# pals-39 Protein containing ALS2cr12 (ALS2CR12) domain, Caenorhabditis elegans

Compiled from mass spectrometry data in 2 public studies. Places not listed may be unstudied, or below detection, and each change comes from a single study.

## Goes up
whole L1 larvae of Caenorhabditis elegans | lin-52(n771) mutant vs wild type, both mock-treated | 8x (n=5)
insoluble protein aggregates from Caenorhabditis elegans | day 6 vs day 0, wild type | quantified only in wt D6 (n=3)

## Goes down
whole L1 larvae of Caenorhabditis elegans lin-52(n771) mutants | UV-B (60 mJ/cm2, 6 h) vs mock treatment | 4.1x (n=5)